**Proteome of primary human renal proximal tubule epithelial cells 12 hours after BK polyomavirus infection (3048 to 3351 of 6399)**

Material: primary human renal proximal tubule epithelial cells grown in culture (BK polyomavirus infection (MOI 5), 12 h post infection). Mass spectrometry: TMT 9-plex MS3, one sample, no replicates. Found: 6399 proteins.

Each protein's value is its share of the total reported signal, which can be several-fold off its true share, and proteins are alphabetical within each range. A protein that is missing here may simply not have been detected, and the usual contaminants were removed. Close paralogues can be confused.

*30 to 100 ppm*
AAK1 (AP2-associated protein kinase 1); ABCB8 (Mitochondrial potassium channel ATP-binding subunit); ABCD1 (ATP-binding cassette sub-family D member 1); ABL2 (Tyrosine-protein kinase ABL2); ABLIM3 (Actin-binding LIM protein 3); ACAP2 (Arf-GAP with coiled-coil, ANK repeat and PH domain-containing protein 2); ACTR10 (Actin-related protein 10); ACTR1A (Alpha-centractin); AHCYL1 (S-adenosylhomocysteine hydrolase-like protein 1); AHR (Aryl hydrocarbon receptor); AKAP11 (A-kinase anchor protein 11); ALDH3A2 (Aldehyde dehydrogenase family 3 member A2); ALDH5A1 (Succinate-semialdehyde dehydrogenase, mitochondrial); AOX1 (Aldehyde oxidase); APOOL (MICOS complex subunit MIC27); ARHGAP31 (Rho GTPase-activating protein 31); ARL1 (ADP-ribosylation factor-like protein 1); ARMC10 (Armadillo repeat-containing protein 10); ARMCX3 (Armadillo repeat-containing X-linked protein 3); ASAP1 (Arf-GAP with SH3 domain, ANK repeat and PH domain-containing protein 1); ASPSCR1 (Tether containing UBX domain for GLUT4); ATP6AP1 (V-type proton ATPase subunit S1); AVEN (Cell death regulator Aven); AXL (Tyrosine-protein kinase receptor UFO); BABAM2 (BRISC and BRCA1-A complex member 2); BAX (Apoptosis regulator BAX).
BAZ2A (Bromodomain adjacent to zinc finger domain protein 2A); BCAM (Basal cell adhesion molecule); BCAT1 (Branched-chain-amino-acid aminotransferase, cytosolic); BDH1 (D-beta-hydroxybutyrate dehydrogenase, mitochondrial); BMP1 (Bone morphogenetic protein 1); CALCOCO2 (Calcium-binding and coiled-coil domain-containing protein 2); CCDC92 (Coiled-coil domain-containing protein 92); CDK7 (Cyclin-dependent kinase 7); CDKAL1 (Threonylcarbamoyladenosine tRNA methylthiotransferase); CGGBP1 (CGG triplet repeat-binding protein 1); CLPTM1L (Lipid scramblase CLPTM1L); CLU (Clusterin); COG8 (Conserved oligomeric Golgi complex subunit 8); COL18A1 (Collagen alpha-1(XVIII) chain); COMT (Catechol O-methyltransferase); COPS8 (COP9 signalosome complex subunit 8); CPEB2 (Cytoplasmic polyadenylation element-binding protein 2); CPQ (Carboxypeptidase Q); CPSF6 (Cleavage and polyadenylation specificity factor subunit 6); CRYBG1 (Beta/gamma crystallin domain-containing protein 1); CXADR (Coxsackievirus and adenovirus receptor); CYP27A1 (Sterol 26-hydroxylase, mitochondrial); D2HGDH (D-2-hydroxyglutarate dehydrogenase, mitochondrial); DCAF13 (DDB1- and CUL4-associated factor 13); DDB2 (DNA damage-binding protein 2); DDX10 (Probable ATP-dependent RNA helicase DDX10).
DFFA (DNA fragmentation factor subunit alpha); DHRS1 (Dehydrogenase/reductase SDR family member 1); DHX16 (Pre-mRNA-splicing factor ATP-dependent RNA helicase DHX16); DHX38 (Pre-mRNA-splicing factor ATP-dependent RNA helicase PRP16); DMTN (Dematin); DNAAF10 (Dynein axonemal assembly factor 10); DNAJB6 (DnaJ homolog subfamily B member 6); DNM1 (Dynamin-1); DOCK11 (Dedicator of cytokinesis protein 11); DPF2 (Zinc finger protein ubi-d4); DUT (Deoxyuridine 5'-triphosphate nucleotidohydrolase, mitochondrial); ECI1 (Enoyl-CoA delta isomerase 1, mitochondrial); EHBP1L1 (EH domain-binding protein 1-like protein 1); EI24 (Etoposide-induced protein 2.4 homolog); EIF2B4 (Translation initiation factor eIF-2B subunit delta); EIF2D (Eukaryotic translation initiation factor 2D); ELP2 (Elongator complex protein 2); EP300 (Histone acetyltransferase p300); ERI1 (3'-5' exoribonuclease 1); FAM98B (Protein FAM98B); FARS2 (Phenylalanine--tRNA ligase, mitochondrial); FDPS (Farnesyl pyrophosphate synthase); FER (Tyrosine-protein kinase Fer); FNBP4 (Formin-binding protein 4); FOXRED1 (FAD-dependent oxidoreductase domain-containing protein 1); FRMD8 (FERM domain-containing protein 8).
FYTTD1 (UAP56-interacting factor); GAA (Lysosomal alpha-glucosidase); GADD45GIP1 (Large ribosomal subunit protein mL64); GALNT10 (Polypeptide N-acetylgalactosaminyltransferase 10); GALNT11 (Polypeptide N-acetylgalactosaminyltransferase 11); GATB (Glutamyl-tRNA(Gln) amidotransferase subunit B, mitochondrial); GFUS (GDP-L-fucose synthase); GHITM (Growth hormone-inducible transmembrane protein); GIT2 (ARF GTPase-activating protein GIT2); GLRX (Glutaredoxin-1); GMPR (GMP reductase 1); GOSR2 (Golgi SNAP receptor complex member 2); GSTCD (Glutathione S-transferase C-terminal domain-containing protein); GSTM3 (Glutathione S-transferase Mu 3); GTF2B (Transcription initiation factor IIB); GTF2E1 (General transcription factor IIE subunit 1); H1-2 (Histone H1.2); HDHD2 (Haloacid dehalogenase-like hydrolase domain-containing protein 2); HELZ (Probable helicase with zinc finger domain); HEXIM1 (Protein HEXIM1); HINT3 (Adenosine 5'-monophosphoramidase HINT3); HM13 (Signal peptide peptidase); HMGN3 (High mobility group nucleosome-binding domain-containing protein 3); HNRNPLL (Heterogeneous nuclear ribonucleoprotein L-like); HOMER1 (Homer protein homolog 1); HS1BP3 (HCLS1-binding protein 3).
IFITM3 (Interferon-induced transmembrane protein 3); INPP5A (Inositol polyphosphate-5-phosphatase A); IRF2BPL (Probable E3 ubiquitin-protein ligase IRF2BPL); ISY1 (Pre-mRNA-splicing factor ISY1 homolog); KIF2C (Kinesin-like protein KIF2C); KIF3B (Kinesin-like protein KIF3B); KPNA3 (Importin subunit alpha-4); L3HYPDH (Trans-3-hydroxy-L-proline dehydratase); LRATD2 (Protein LRATD2); LRRC40 (Leucine-rich repeat-containing protein 40); LRRC57 (Leucine-rich repeat-containing protein 57); MAN1B1 (Endoplasmic reticulum mannosyl-oligosaccharide 1,2-alpha-mannosidase); MAP1A (Microtubule-associated protein 1A); MAPRE3 (Microtubule-associated protein RP/EB family member 3); MARK4 (MAP/microtubule affinity-regulating kinase 4); MDC1 (Mediator of DNA damage checkpoint protein 1); MDK (Midkine); MED1 (Mediator of RNA polymerase II transcription subunit 1); METTL3 (N(6)-adenosine-methyltransferase catalytic subunit METTL3); MICOS10 (MICOS complex subunit MIC10); MRC2 (C-type mannose receptor 2); MRPL16 (Large ribosomal subunit protein uL16m); MRPL17 (Large ribosomal subunit protein bL17m); MRPL2 (Large ribosomal subunit protein uL2m); MRPL37 (39S ribosomal protein L37, mitochondrial); MRPL55 (Large ribosomal subunit protein mL55).
MRPL58 (Large ribosomal subunit protein mL62); MRPS30 (Large ribosomal subunit protein mL65); MRPS34 (28S ribosomal protein S34, mitochondrial); MRRF (Ribosome-recycling factor, mitochondrial); MTSS2 (Protein MTSS 2); MYOF (Myoferlin); NACC1 (Nucleus accumbens-associated protein 1); NBEAL1 (Neurobeachin-like protein 1); NCAPD2 (Condensin complex subunit 1); NCOA7 (Nuclear receptor coactivator 7); NDUFA4 (Cytochrome c oxidase subunit NDUFA4); NDUFS3 (NADH dehydrogenase [ubiquinone] iron-sulfur protein 3, mitochondrial); NEBL (Nebulette); NECAP1 (Adaptin ear-binding coat-associated protein 1); NELFB (Negative elongation factor B); NEPRO (Nucleolus and neural progenitor protein); NEXN (Nexilin); NGLY1 (Peptide-N(4)-(N-acetyl-beta-glucosaminyl)asparagine amidase); NHLRC2 (NHL repeat-containing protein 2); NIPSNAP1 (Protein NipSnap homolog 1); NOM1 (Nucleolar MIF4G domain-containing protein 1); NRBP1 (Nuclear receptor-binding protein); NRP1 (Neuropilin-1); NUB1 (NEDD8 ultimate buster 1); OGDHL (2-oxoglutarate dehydrogenase-like, mitochondrial); OPHN1 (Oligophrenin-1).
OS9 (Protein OS-9); PAFAH1B2 (Platelet-activating factor acetylhydrolase IB subunit alpha2); PAIP1 (Polyadenylate-binding protein-interacting protein 1); PAPSS2 (Bifunctional 3'-phosphoadenosine 5'-phosphosulfate synthase 2); PARD6G (Partitioning defective 6 homolog gamma); PARG (Poly(ADP-ribose) glycohydrolase); PAX8 (Paired box protein Pax-8); PDCD4 (Programmed cell death protein 4); PDCD6 (Programmed cell death protein 6); PDE12 (2',5'-phosphodiesterase 12); PEA15 (Astrocytic phosphoprotein PEA-15); PFDN6 (Prefoldin subunit 6); PHF14 (PHD finger protein 14); PHKA1 (Phosphorylase b kinase regulatory subunit alpha, skeletal muscle isoform); PIGG (GPI ethanolamine phosphate transferase 2, catalytic subunit); PIGK (GPI-anchor transamidase); PIGS (GPI-anchor transamidase component PIGS); PIK3R2 (Phosphatidylinositol 3-kinase regulatory subunit beta); PIP4K2C (Phosphatidylinositol 5-phosphate 4-kinase type-2 gamma); PISD (Phosphatidylserine decarboxylase proenzyme, mitochondrial); PKN1 (Serine/threonine-protein kinase N1); PKP2 (Plakophilin-2); PMM1 (Phosphomannomutase 1); POGLUT2 (Protein O-glucosyltransferase 2); POLG (DNA polymerase subunit gamma-1); POLR1E (DNA-directed RNA polymerase I subunit RPA49).
PPCS (Phosphopantothenate--cysteine ligase); PPIH (Peptidyl-prolyl cis-trans isomerase H); PPM1A (Protein phosphatase 1A); PPM1F (Protein phosphatase 1F); PPP1R37 (Protein phosphatase 1 regulatory subunit 37); PPP1R9B (Neurabin-2); PRCC (Proline-rich protein PRCC); PRKAR2B (cAMP-dependent protein kinase type II-beta regulatory subunit); PRKCD (Protein kinase C delta type); PRMT3 (Protein arginine N-methyltransferase 3); PRSS23 (Serine protease 23); PRUNE2 (Protein prune homolog 2); PSMD10 (26S proteasome non-ATPase regulatory subunit 10); PTP4A1 (Protein tyrosine phosphatase type IVA 1); PTPN9 (Tyrosine-protein phosphatase non-receptor type 9); PTPRF (Receptor-type tyrosine-protein phosphatase F); PUDP (Pseudouridine-5'-phosphatase); PVR (Poliovirus receptor); PWP1 (Periodic tryptophan protein 1 homolog); Q6ZSR9 (Uncharacterized protein FLJ45252); RAB27A (Ras-related protein Rab-27A); RABGGTA (Geranylgeranyl transferase type-2 subunit alpha); RASSF6 (Ras association domain-containing protein 6); RASSF8 (Ras association domain-containing protein 8); RBFOX2 (RNA binding protein fox-1 homolog 2); RBM8A (RNA-binding protein 8A).
REPS2 (RalBP1-associated Eps domain-containing protein 2); RFC2 (Replication factor C subunit 2); RFC4 (Replication factor C subunit 4); RHBDF2 (Inactive rhomboid protein 2); RHOG (Rho-related GTP-binding protein RhoG); RIC8A (Chaperone Ric-8A); RICTOR (Rapamycin-insensitive companion of mTOR); RLIG1 (RNA ligase 1); RMDN3 (Regulator of microtubule dynamics protein 3); RNF7 (RING-box protein 2); RPA2 (Replication protein A 32 kDa subunit); RPF2 (Ribosome production factor 2 homolog); RPIA (Ribose-5-phosphate isomerase); RPS25 (Small ribosomal subunit protein eS25); RREB1 (Ras-responsive element-binding protein 1); S100A2 (Protein S100-A2); SAP18 (Histone deacetylase complex subunit SAP18); SAP30BP (SAP30-binding protein); SARS2 (Serine--tRNA ligase, mitochondrial); SCAF8 (SR-related and CTD-associated factor 8); SCAMP4 (Secretory carrier-associated membrane protein 4); SEC61A1 (Protein transport protein Sec61 subunit alpha isoform 1); SESN2 (Sestrin-2); SH3BGRL (Adapter SH3BGRL); SIPA1L3 (Signal-induced proliferation-associated 1-like protein 3); SKIC2 (Superkiller complex protein 2).
SKIC8 (Superkiller complex protein 8); SLC14A1 (Urea transporter 1); SLC25A20 (Mitochondrial carnitine/acylcarnitine carrier protein); SMARCB1 (SWI/SNF-related matrix-associated actin-dependent regulator of chromatin subfamily B member 1); SMPD1 (Sphingomyelin phosphodiesterase); SMU1 (WD40 repeat-containing protein SMU1); SNRNP40 (U5 small nuclear ribonucleoprotein 40 kDa protein); SNRPD1 (Small nuclear ribonucleoprotein Sm D1); SNX30 (Sorting nexin-30); SOAT1 (Sterol O-acyltransferase 1); SP100 (Nuclear autoantigen Sp-100); SPAG7 (Sperm-associated antigen 7); SREK1 (Splicing regulatory glutamine/lysine-rich protein 1); SRGAP2 (SLIT-ROBO Rho GTPase-activating protein 2); STAT5A (Signal transducer and activator of transcription 5A); STX18 (Syntaxin-18); SUGP1 (SURP and G-patch domain-containing protein 1); SULF2 (Extracellular sulfatase Sulf-2); SUN2 (SUN domain-containing protein 2); SUOX (Sulfite oxidase, mitochondrial); SYTL2 (Synaptotagmin-like protein 2); TAB1 (TGF-beta-activated kinase 1 and MAP3K7-binding protein 1); TAGLN3 (Transgelin-3); TANC2 (Protein TANC2); TAPBP (Tapasin); TBC1D13 (TBC1 domain family member 13).
TFB2M (Dimethyladenosine transferase 2, mitochondrial); THNSL1 (Threonine synthase-like 1); THYN1 (Thymocyte nuclear protein 1); TIMM13 (Mitochondrial import inner membrane translocase subunit Tim13); TMCC3 (Transmembrane and coiled-coil domain protein 3); TMEM102 (Transmembrane protein 102); TMEM209 (Transmembrane protein 209); TMEM9B (Transmembrane protein 9B); TNPO2 (Transportin-2); TOM1 (Target of Myb1 membrane trafficking protein); TP53BP2 (Apoptosis-stimulating of p53 protein 2); TPD52L1 (Tumor protein D53); TRAPPC9 (Trafficking protein particle complex subunit 9); TRMT1 (tRNA (guanine(26)-N(2))-dimethyltransferase); TRPT1 (tRNA 2'-phosphotransferase 1); TTC7B (Tetratricopeptide repeat protein 7B); TTYH3 (Protein tweety homolog 3); TUBA4A (Tubulin alpha-4A chain); TUBGCP2 (Gamma-tubulin complex component 2); TWSG1 (Twisted gastrulation protein homolog 1); UBA7 (Ubiquitin-like modifier-activating enzyme 7); UBE2R2 (Ubiquitin-conjugating enzyme E2 R2); UBL4A (Ubiquitin-like protein 4A); UCHL3 (Ubiquitin carboxyl-terminal hydrolase isozyme L3); UGGT2 (UDP-glucose:glycoprotein glucosyltransferase 2); UGT1A5 (UDP-glucuronosyltransferase 1A5).
UTP6 (U3 small nucleolar RNA-associated protein 6 homolog); VAMP7 (Vesicle-associated membrane protein 7); VANGL1 (Vang-like protein 1); VEZT (Vezatin); VPS26C (Vacuolar protein sorting-associated protein 26C); VPS28 (Vacuolar protein sorting-associated protein 28 homolog); VPS51 (Vacuolar protein sorting-associated protein 51 homolog); VRK1 (Serine/threonine-protein kinase VRK1); WDFY1 (WD repeat and FYVE domain-containing protein 1); WDR43 (WD repeat-containing protein 43); WDR55 (WD repeat-containing protein 55); WDR7 (WD repeat-containing protein 7); WDR81 (WD repeat-containing protein 81); ZCCHC8 (Zinc finger CCHC domain-containing protein 8); ZMYND8 (MYND-type zinc finger-containing chromatin reader ZMYND8); ZNF185 (Zinc finger protein 185); ZNF512 (Zinc finger protein 512); ZNRD2 (Protein ZNRD2).